Rhodotorula toruloides RHTO_00522 Choline dehydrogenase

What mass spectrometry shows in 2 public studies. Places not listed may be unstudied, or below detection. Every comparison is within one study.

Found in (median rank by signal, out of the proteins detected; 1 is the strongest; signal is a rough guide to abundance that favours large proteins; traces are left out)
cultured cells [rank 1200 of 3000 (2 studies, 390 to 2000)]

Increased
Rhodotorula toruloides cells grown on xylose in batch bioreactors; 120 h stationary phase vs 48 h exponential phase: 2.2-fold (n=3)
Rhodotorula toruloides cells grown on xylose in batch bioreactors; 168 h late stationary phase vs 48 h exponential phase: 2.5-fold (n=3)